DKC1 (H/ACA ribonucleoprotein complex subunit DKC1) in Gallus gallus [Q5ZJH9]

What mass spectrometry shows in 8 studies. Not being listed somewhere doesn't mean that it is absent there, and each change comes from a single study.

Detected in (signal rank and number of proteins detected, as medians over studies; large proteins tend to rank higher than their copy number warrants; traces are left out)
  midbrain | rank 480 of 5800 (1 study)
  DT40 cells | rank 480 of 5100 (2 studies, 380 to 580)
  chondrogenic micromass culture | rank 520 of 5900 (1 study)
  bursa of Fabricius (Gallus gallus with Reticuloendotheliosis virus) | rank 980 of 5600 (1 study)
  liver | rank 1400 of 5300 (1 study)
  brain | rank 1700 of 6300 (1 study)
  DF-1 cells (Gallus gallus with Infectious bursal disease virus) | rank 1400 of 2900 (1 study)
  DF-1 cells | rank 1600 of 2800 (1 study)

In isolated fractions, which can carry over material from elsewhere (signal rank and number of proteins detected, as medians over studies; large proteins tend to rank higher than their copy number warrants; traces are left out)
  DT40 cells, chromatin | rank 190 of 4200 (1 study)